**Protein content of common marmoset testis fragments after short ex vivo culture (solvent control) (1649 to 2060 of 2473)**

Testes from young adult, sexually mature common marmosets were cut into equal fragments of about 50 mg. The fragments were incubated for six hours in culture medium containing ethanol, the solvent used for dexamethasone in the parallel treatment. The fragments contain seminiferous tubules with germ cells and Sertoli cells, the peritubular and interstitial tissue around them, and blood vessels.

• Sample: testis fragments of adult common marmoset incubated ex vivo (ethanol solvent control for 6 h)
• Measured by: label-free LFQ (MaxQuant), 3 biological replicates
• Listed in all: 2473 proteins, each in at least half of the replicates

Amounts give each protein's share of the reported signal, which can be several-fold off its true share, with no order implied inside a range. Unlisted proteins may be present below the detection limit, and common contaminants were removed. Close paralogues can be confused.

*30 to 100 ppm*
Gene name	Name
A0A5F4VZ40	Ig-like domain-containing protein
A0A8I3W465	HMG box domain-containing protein
A0A8I3W538	SAM domain-containing protein
AAMP	Angio associated migratory cell protein
ABCD1	ATP binding cassette subfamily D member 1
ABCD3	ATP binding cassette subfamily D member 3
ABHD16A	Phosphatidylserine lipase ABHD16A
ABI1	Abl interactor 1 isoform k
ACBD6	Acyl-CoA-binding domain-containing protein 6
ACLY	ATP-citrate synthase
ACOT7	Cytosolic acyl coenzyme A thioester hydrolase isoform hBACHd
ACSBG1	Long-chain-fatty-acid--CoA ligase ACSBG1
ACSL6	Arachidonate--CoA ligase
ADAM2	Disintegrin and metalloproteinase domain-containing protein 2
ADD3	Adducin 3
ADPGK	ADP-dependent glucokinase
ADPRS	ADP-ribosylhydrolase ARH3
AFDN	Afadin, adherens junction formation factor
AGFG1	Arf-GAP domain and FG repeat-containing protein 1 isoform 4
AGPS	Alkylglycerone-phosphate synthase
AIP	peptidylprolyl isomerase
AK3	GTP:AMP phosphotransferase AK3, mitochondrial
AKT2	non-specific serine/threonine protein kinase
ALDH18A1	Delta-1-pyrroline-5-carboxylate synthase
ANKLE2	Ankyrin repeat and LEM domain-containing protein 2
ANXA4	Annexin
AP1G1	AP-1 complex subunit gamma
AP2A2	AP-2 complex subunit alpha
AP2S1	AP complex subunit sigma
AP3D1	Adaptor related protein complex 3 subunit delta 1
APBB3	NADH dehydrogenase [ubiquinone] 1 alpha subcomplex subunit 2
APOA2	Apolipoprotein A-II
APOC3	Apolipoprotein C-III
APPL1	Adaptor protein, phosphotyrosine interacting with PH domain and leucine zipper 1
ARFIP1	Arfaptin-1 isoform 2
ARPC5	Actin-related protein 2/3 complex subunit 5
ARPC5L	Actin-related protein 2/3 complex subunit 5
ATE1	Arginyl-tRNA--protein transferase 1
ATXN10	Ataxin-10
ATXN2	Ataxin 2
BAG5	BAG family molecular chaperone regulator 5
BASP1	Brain abundant membrane attached signal protein 1
BAX	Apoptosis regulator BAX isoform alpha
BCAS2	Pre-mRNA-splicing factor SPF27
BDH2	Dehydrogenase/reductase SDR family member 6
BPNT2	Golgi-resident adenosine 3',5'-bisphosphate 3'-phosphatase
CA5B	Carbonic anhydrase
CABYR	Calcium-binding tyrosine phosphorylation-regulated protein isoform c
CAD	CAD protein
CALR3	Calreticulin
CAP2	Adenylyl cyclase-associated protein
CAPG	Capping actin protein, gelsolin like
CCS	Superoxide dismutase copper chaperone
CD47	Leukocyte surface antigen CD47
CFAP298	Cilia and flagella associated protein 298
CHERP	Calcium homeostasis endoplasmic reticulum protein
CHID1	Chitinase domain-containing protein 1
CLIC4	Chloride intracellular channel protein
CLN8	Protein CLN8
CLPP	ATP-dependent Clp protease proteolytic subunit
CMPK1	UMP-CMP kinase
CNN3	Calponin
CNOT1	CCR4-NOT transcription complex subunit 1 isoform a
CNPY4	Canopy FGF signaling regulator 4
COX4I2	Cytochrome c oxidase subunit 4
CPSF2	Cleavage and polyadenylation specificity factor subunit 2
CPSF3	Cleavage and polyadenylation specific factor 3
CPSF7	Cleavage and polyadenylation specific factor 7
CSNK2A2	Casein kinase 2 alpha 2
CSTF1	Cleavage stimulation factor 50 kDa subunit
CT55	Cancer/testis antigen 55
CTBP1	C-terminal-binding protein 1 isoform 2
CTNNA2	Catenin alpha-2
CTSC	Dipeptidyl peptidase 1
CYB5B	Cytochrome b5 type B
DAD1	Dolichyl-diphosphooligosaccharide--protein glycosyltransferase subunit DAD1
DAG1	Dystroglycan 1
DBN1	Drebrin 1
DCAF8	DDB1 and CUL4 associated factor 8
DCPS	m7GpppX diphosphatase
DCTN3	Dynactin subunit 3
DCTN4	Dynactin subunit 4
DCUN1D1	DCN1-like protein
DDX23	RNA helicase
DDX39A	RNA helicase
DECR1	2,4-dienoyl-CoA reductase 1
DHCR7	7-dehydrocholesterol reductase
DHRS1	Dehydrogenase/reductase 1
DHX30	ATP-dependent RNA helicase DHX30
DKC1	Dyskeratosis congenita 1, dyskerin (Predicted)
DKK3	Dickkopf WNT signaling pathway inhibitor 3
DNAJA4	DnaJ heat shock protein family (Hsp40) member A4
DNAJB1	DnaJ heat shock protein family (Hsp40) member B1
DNAJB6	DnaJ homolog subfamily B member 6 isoform b
DNAJC11	DnaJ heat shock protein family (Hsp40) member C11
DPCD	Protein DPCD
ECE1	Endothelin-converting enzyme 1
ECHDC3	Enoyl-CoA hydratase domain-containing protein 3, mitochondrial
EEF1E1	Eukaryotic translation elongation factor 1 epsilon 1
EHD1	EH domain-containing protein 1
EHD4	EH domain-containing protein 4
EIF2A	Eukaryotic translation initiation factor 2A
EIF2B3	eIF-2B GDP-GTP exchange factor subunit gamma
EIF3K	Eukaryotic translation initiation factor 3 subunit K
EIF5	Eukaryotic translation initiation factor 5
EMC1	ER membrane protein complex subunit 1
EMC2	ER membrane protein complex subunit 2
EMD	Emerin
ENPP4	bis(5-adenosyl)-triphosphatase
ENSA	Alpha-endosulfine
ENTPD3	Ectonucleoside triphosphate diphosphohydrolase 3
EPN1	Epsin 1
ERO1B	Endoplasmic reticulum oxidoreductase 1 beta
EXOC1	Exocyst complex component 1
F13A1	Coagulation factor XIII A chain
F7ISF2	Lipocalin/cytosolic fatty-acid binding domain-containing protein
FAM114A1	Family with sequence similarity 114 member A1
FAM114A2	Family with sequence similarity 114 member A2
FAM209B	Family with sequence similarity 209 member B
FAM221A	Protein FAM221A
FAM3C	Protein FAM3C
FARSA	Phenylalanine--tRNA ligase alpha subunit
FECH	Ferrochelatase
FEN1	Flap endonuclease 1
FKBP9	peptidylprolyl isomerase
G3	G3 protein
GABARAPL2	Gamma-aminobutyric acid receptor-associated protein-like 2
GALK1	Galactokinase
GAPVD1	GTPase activating protein and VPS9 domains 1
GFM1	Elongation factor G, mitochondrial
GID8	GID complex subunit 8 homolog
GLRX5	Glutaredoxin-related protein 5, mitochondrial
GLT8D1	Glycosyltransferase 8 domain-containing protein 1
GM2A	Ganglioside GM2 activator
GMPPB	mannose-1-phosphate guanylyltransferase
GNA11	Guanine nucleotide-binding protein subunit alpha-11
GNAO1	Guanine nucleotide-binding protein G(o) subunit alpha
GNG12	Guanine nucleotide-binding protein subunit gamma
GNG2	Guanine nucleotide-binding protein subunit gamma
GNL1	Guanine nucleotide-binding protein-like 1
GNPNAT1	Glucosamine 6-phosphate N-acetyltransferase
GOLGA3	Golgin subfamily A member 3 isoform 1
GOPC	Golgi associated PDZ and coiled-coil motif containing
GSTK1	Glutathione S-transferase kappa
GSTM2	Glutathione S-transferase
GUK1	guanylate kinase
HAT1	Histone acetyltransferase type B catalytic subunit
HDAC1	Histone deacetylase 1
HDGFRP3	Hepatoma-derived growth factor-related protein 3
HERC5	E3 ISG15--protein ligase HERC5
HINT2	Histidine triad nucleotide binding protein 2
HINT3	Adenosine 5-monophosphoramidase HINT3
HMCES	Abasic site processing protein HMCES
HN1L	Hematological and neurological expressed 1-like protein
HSD17B6	17-beta-hydroxysteroid dehydrogenase type 6
HSDL1	Inactive hydroxysteroid dehydrogenase-like protein 1
HSDL2	Hydroxysteroid dehydrogenase-like protein 2
HTATSF1	HIV-1 Tat specific factor 1
HTRA1	Serine protease HTRA1
IAH1	Isoamyl acetate-hydrolyzing esterase 1 homolog
IFT122	Intraflagellar transport protein 122 homolog
IGF2BP1	Insulin-like growth factor 2 mRNA-binding protein 1
ILK	Integrin-linked protein kinase
IMPDH2	Inosine-5-monophosphate dehydrogenase
IPO7	Importin 7
ISCU	Iron-sulfur cluster assembly enzyme ISCU, mitochondrial isoform ISCU2
JUP	Junction plakoglobin
KANK2	KN motif and ankyrin repeat domain-containing protein 2
KDM1A	Lysine-specific histone demethylase
KHDRBS3	KH domain-containing, RNA-binding, signal transduction-associated protein 3
KIF2A	Kinesin-like protein
KIFBP	KIF-binding protein
KPNA1	Importin subunit alpha
LAMC3	Laminin subunit gamma 3
LAMTOR1	Ragulator complex protein LAMTOR1
LDHD	D-lactate dehydrogenase (cytochrome)
LHPP	Phospholysine phosphohistidine inorganic pyrophosphate phosphatase
LOC100390726	MAGE domain-containing protein
LOC100392401	Importin subunit alpha
LOC100411055	Immunoglobulin subtype domain-containing protein
LOC100411501	C4a anaphylatoxin
LOC103790173	Uncharacterized protein
LOC103796354	Dynein light chain roadblock
LOC108587672	Transcription factor BTF3
LOC118150139	Plectin/eS10 N-terminal domain-containing protein
LOC118150915	RRM domain-containing protein
LPCAT1	Lysophosphatidylcholine acyltransferase 1
LRRC59	Leucine-rich repeat-containing protein 59
LYAR	Ly1 antibody reactive
LYPLA2	palmitoyl-protein hydrolase
M6PR	Cation-dependent mannose-6-phosphate receptor isoform 1
MAEL	Protein maelstrom homolog
MAGEA4	MAGE family member A4
MAP1S	Microtubule-associated protein 1S
MAPK8IP3	Mitogen-activated protein kinase 8 interacting protein 3
MAT1A	S-adenosylmethionine synthase
MCM4	DNA replication licensing factor MCM4
MCM5	DNA replication licensing factor MCM5
MCM6	DNA replication licensing factor MCM6
MCM7	DNA replication licensing factor MCM7
MED17	Mediator complex subunit 17
MGST3	Microsomal glutathione S-transferase 3
MIEN1	Migration and invasion enhancer 1
MIX23	Protein MIX23
MMS19	MMS19 nucleotide excision repair protein
MPDU1	Mannose-P-dolichol utilization defect 1
MTA2	Metastasis associated 1 family member 2
MTR	Methionine synthase
MVP	Major vault protein
MYO9B	Myosin IXB
NAMPT	Nicotinamide phosphoribosyltransferase
NAPG	Gamma-soluble NSF attachment protein
NDRG3	Protein NDRG3
NDUFA13	NADH dehydrogenase [ubiquinone] 1 alpha subcomplex subunit 13
NDUFC2	NADH dehydrogenase [ubiquinone] 1 subunit C2
NDUFS4	NADH dehydrogenase [ubiquinone] iron-sulfur protein 4, mitochondrial
NDUFS5	NADH dehydrogenase [ubiquinone] iron-sulfur protein 5
NDUFS7	NADH dehydrogenase [ubiquinone] iron-sulfur protein 7, mitochondrial
NDUFS8	NADH dehydrogenase [ubiquinone] iron-sulfur protein 8, mitochondrial
NEDD8	Ubiquitin-like protein NEDD8
NHLRC2	NHL repeat-containing protein 2
NIT2	Omega-amidase NIT2
NMT1	Glycylpeptide N-tetradecanoyltransferase
NPTN	Neuroplastin
NQO1	NAD(P)H dehydrogenase [quinone] 1
NRBP1	Nuclear receptor binding protein 1
NSUN2	tRNA (cytosine(34)-C(5))-methyltransferase
NT5C2	Cytosolic purine 5-nucleotidase
NUP107	Nuclear pore complex protein
NUP160	Nucleoporin 160
NUP35	Nucleoporin NUP53
NUP37	Nucleoporin 37
NUP50	Nuclear pore complex protein Nup50 isoform b
NUP85	Nuclear pore complex protein Nup85
OCIAD1	OCIA domain-containing protein 1
OS9	Endoplasmic reticulum lectin
PACSIN2	Protein kinase C and casein kinase substrate in neurons protein 2 isoform B
PAIP1	Poly(A) binding protein interacting protein 1
PALLD	Palladin isoform 4
PALS2	Protein associated with LIN7 2, MAGUK p55 family member
PARP9	Poly(ADP-ribose) polymerase family member 9
PCYOX1L	Prenylcysteine oxidase 1 like
PCYT2	ethanolamine-phosphate cytidylyltransferase
PDCD11	Programmed cell death 11
PDE12	Phosphodiesterase 12
PDLIM5	PDZ and LIM domain protein 5 isoform a
PDP1	[Pyruvate dehydrogenase [acetyl-transferring]]-phosphatase 1, mitochondrial
PDXP	Pyridoxal phosphatase
PEF1	Peflin
PEPD	Peptidase D
PGAM5	Serine/threonine-protein phosphatase PGAM5, mitochondrial
PGRMC2	Progesterone receptor membrane component 2
PHF5A	PHD finger protein 5A
PITHD1	PITH domain containing 1
PITPNA	Phosphatidylinositol transfer protein alpha isoform
PIWIL2	Piwi-like protein 2
PLAUR	Urokinase plasminogen activator surface receptor
PLG	Plasminogen
PLS3	Plastin-3
PNMA1	PNMA family member 1
POLR2B	DNA-directed RNA polymerase subunit beta
POLR2E	DNA-directed RNA polymerase II subunit E
POLR2H	DNA-directed RNA polymerases I, II, and III subunit RPABC3
PPAT	Amidophosphoribosyltransferase
PPM1A	Protein phosphatase 1A
PPP2R1B	Serine/threonine-protein phosphatase 2A 65 kDa regulatory subunit A beta isoform isoform a
PPP4R2	Protein phosphatase 4 regulatory subunit 2
PPP4R3A	SMEK homolog 1
PREB	Prolactin regulatory element-binding protein
PRPF31	U4/U6 small nuclear ribonucleoprotein Prp31
PRPF6	Pre-mRNA-processing factor 6
PRPSAP2	Phosphoribosyl pyrophosphate synthase-associated protein 2
PSMB7	Proteasome subunit beta
PTCD3	Small ribosomal subunit protein mS39
PTPN23	Protein tyrosine phosphatase non-receptor type 23
PTTG1IP	PTTG1 interacting protein
PURA	Purine rich element binding protein A
PXN	Paxillin
PYCR3	Pyrroline-5-carboxylate reductase
Q9TT31	Beta-globin
QKI	Protein quaking isoform HQK-6
RAB2B	RAB2B, member RAS oncogene family
RAB35	Ras-related protein Rab-35 isoform 1
RAB3GAP1	Rab3 GTPase-activating protein catalytic subunit
RAB5B	RAB5B, member RAS oncogene family
RAB8A	RAB8A, member RAS oncogene family
RABEP2	Rab GTPase-binding effector protein 2
RABL6	Rab-like protein 6 isoform 1
RANBP3	Ran-binding protein 3 isoform RANBP3-b
RANGRF	Ran guanine nucleotide release factor isoform A
RAP1GDS1	Rap1 GTPase-GDP dissociation stimulator 1
REEP1	Receptor expression-enhancing protein
RER1	Protein RER1
RHEB	GTP-binding protein Rheb
RHOC	Rho-related GTP-binding protein RhoC
RHOT1	Mitochondrial Rho GTPase
RMDN1	Regulator of microtubule dynamics protein 1
RO60	Ro60, Y RNA binding protein
RPA3	Replication protein A 14 kDa subunit
RPAP3	RNA polymerase II-associated protein 3
RPL35A	Large ribosomal subunit protein eL33
RPRD1B	Regulation of nuclear pre-mRNA domain-containing protein
RPS6KA3	non-specific serine/threonine protein kinase
RTN3	Reticulon
SAFB	Scaffold attachment factor B
SAR1B	GTP-binding protein SAR1b
SARS2	serine--tRNA ligase
SBDS	Ribosome maturation protein SBDS
SBNO1	Protein strawberry notch homolog 1 isoform 2
SCAMP3	Secretory carrier-associated membrane protein
SDF2	Bridge-like lipid transfer protein family member 2
SEC14L4	SEC14 like lipid binding 4
SEC61A1	Protein transport protein Sec61 subunit alpha isoform 1
SEC62	Translocation protein SEC62
SEC63	SEC63 homolog, protein translocation regulator
SEH1L	Nucleoporin SEH1 isoform 2
SERPINB1	Leukocyte elastase inhibitor
SERPINB6	Serpin B6
SF3A2	Splicing factor 3A subunit 2
SF3B6	Splicing factor 3b subunit 6
SFXN1	Sidoreflexin
SGO2	Shugoshin 2
SGTA	Small glutamine-rich tetratricopeptide repeat-containing protein alpha
SLC25A13	Calcium-binding mitochondrial carrier protein Aralar2 isoform 2
SLC30A9	Proton-coupled zinc antiporter SLC30A9, mitochondrial
SLC52A3	Riboflavin transporter
SLC9A3R1	Na(+)/H(+) exchange regulatory cofactor NHE-RF
SLTM	SAFB-like transcription modulator isoform b
SMCHD1	SMC hinge domain-containing protein
SNAP23	Synaptosomal-associated protein
SNW1	SNW domain-containing protein 1
SNX4	Sorting nexin-4
SORBS2	Sorbin and SH3 domain containing 2
SPACA1	Sperm acrosome associated 1
SPARC	SPARC
SPATA20	Spermatogenesis-associated protein 20
SPDL1	Protein Spindly
SRPK2	non-specific serine/threonine protein kinase
SRPR	Signal recognition particle receptor subunit alpha isoform 1
SRR	L-serine ammonia-lyase
SRRM1	Serine/arginine repetitive matrix protein 1
SRSF10	Serine and arginine rich splicing factor 10
SRSF5	Serine and arginine rich splicing factor 5
STAM	Signal transducing adapter molecule 1
STAT1	Signal transducer and activator of transcription
STAT3	Signal transducer and activator of transcription
STAU1	Staufen double-stranded RNA binding protein 1
STK24	non-specific serine/threonine protein kinase
STT3B	dolichyl-diphosphooligosaccharide--protein glycotransferase
SUMO1	Small ubiquitin-related modifier
SUPT6H	Transcription elongation factor spt6
SWAP70	Switch-associated protein 70
SYCP1	Synaptonemal complex protein 1
TACC1	Transforming acidic coiled-coil containing protein 1
TACC3	Transforming acidic coiled-coil containing protein 3
TAP2	ABC-type antigen peptide transporter
TAPBP	Tapasin
TBC1D15	TBC1 domain family member 15 isoform 3
TBL1X	F-box-like/WD repeat-containing protein TBL1X isoform a
TCERG1	Transcription elongation regulator 1
TCOF1	Treacle ribosome biogenesis factor 1
TDRD7	Tudor domain-containing protein 7
TEX264	RAD54 like 2
THOP1	Thimet oligopeptidase
TIMM10	Mitochondrial import inner membrane translocase subunit
TINAGL1	Tubulointerstitial nephritis antigen like 1
TNPO3	Transportin-3 isoform 1
TOM1	Target of Myb protein 1 isoform 1
TOR1A	Torsin
TOR1AIP2	Torsin-1A-interacting protein 2 isoform b
TRA2A	Transformer 2 alpha homolog
TRIM25	TRIM5alpha
TRMT112	Multifunctional methyltransferase subunit TRM112-like protein
TTC1	Tetratricopeptide repeat domain 1
TTLL12	Tubulin tyrosine ligase like 12
TUBA1C	Tubulin alpha chain
TUBA4A	Tubulin alpha chain
TUBA8	Tubulin alpha chain
TWF1	Twinfilin-1
U3C7D3	Signal recognition particle subunit SRP72
UBE2K	Ubiquitin conjugating enzyme E2 K
UBE2V1	Ubiquitin-conjugating enzyme E2 variant 1
UBE4A	Ubiquitin conjugation factor E4
UBFD1	Ubiquitin domain-containing protein UBFD1
UBLCP1	Ubiquitin-like domain-containing CTD phosphatase 1
UBXN4	UBX domain-containing protein 4
UFL1	E3 UFM1-protein ligase 1
UQCC2	Mitochondrial nucleoid factor 1
USP47	Ubiquitin carboxyl-terminal hydrolase 47
USP9X	ubiquitinyl hydrolase 1
VAC14	Protein VAC14 homolog
VAMP2	Vesicle-associated membrane protein 2
VPS13A	Vacuolar protein sorting-associated protein 13A isoform B
VPS28	Vacuolar protein sorting-associated protein 28 homolog
VPS4A	vesicle-fusing ATPase
WDR61	Superkiller complex protein 8
WDR77	Methylosome protein WDR77
WNK1	non-specific serine/threonine protein kinase
XPO5	Exportin-5
XRN2	5-3 exoribonuclease
XYLB	Xylulose kinase
YTHDF2	YTH domain-containing family protein
ZADH2	Prostaglandin reductase 3
ZC3H14	Zinc finger CCCH domain-containing protein 14
ZNF207	Zinc finger protein 207
ZNF280C	Zinc finger protein 280C
ZNF638	Zinc finger protein 638
ZW10	Centromere/kinetochore protein zw10 homolog

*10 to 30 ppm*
Symbol	Description
BCAS1	Brain enriched myelin associated protein 1
PPIL3	Peptidyl-prolyl cis-trans isomerase
PPP1CA	Serine/threonine-protein phosphatase
SPINT2	Kunitz-type protease inhibitor 2 isoform a